# Streptomyces coelicolor SCO7057 Esterase

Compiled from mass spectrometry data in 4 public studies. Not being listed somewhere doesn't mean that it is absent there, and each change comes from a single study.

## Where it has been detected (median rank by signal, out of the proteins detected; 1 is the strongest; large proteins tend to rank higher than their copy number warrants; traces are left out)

  cultured cells [rank 410 of 1900 (4 studies, 360 to 880)]

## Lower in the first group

  Streptomyces coelicolor colonies grown on SFM agar | strain 2H1I vs wild type | quantified only in Wild type (n=3)
  Streptomyces coelicolor colonies grown on SFM agar | strain 9H1A vs wild type | quantified only in Wild type (n=3)